# Sus scrofa AKR1C1 (Aldo-keto reductase family 1 member C1)

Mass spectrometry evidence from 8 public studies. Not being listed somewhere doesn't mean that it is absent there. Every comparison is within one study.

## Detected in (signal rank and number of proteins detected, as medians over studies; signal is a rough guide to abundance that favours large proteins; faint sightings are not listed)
liver [rank 14 of 1900 (1 study)]
stomach pylorus [rank 46 of 3000 (1 study)]
stomach fundus [rank 390 of 2400 (1 study)]
duodenum [rank 550 of 3500 (1 study)]
pancreas [rank 1200 of 6900 (1 study)]
granulosa cells [rank 1500 of 3100 (1 study)]
pancreatic ductal organoids [rank 2500 of 8300 (1 study)]
lung [rank 3300 of 6100 (1 study)]

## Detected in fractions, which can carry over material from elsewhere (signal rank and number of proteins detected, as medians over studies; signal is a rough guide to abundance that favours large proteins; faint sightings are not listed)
liver, cytosol [rank 41 of 1300 (1 study)]
liver, microsomes [rank 76 of 1600 (1 study)]
liver, microsomes [rank 150 of 1800 (1 study)]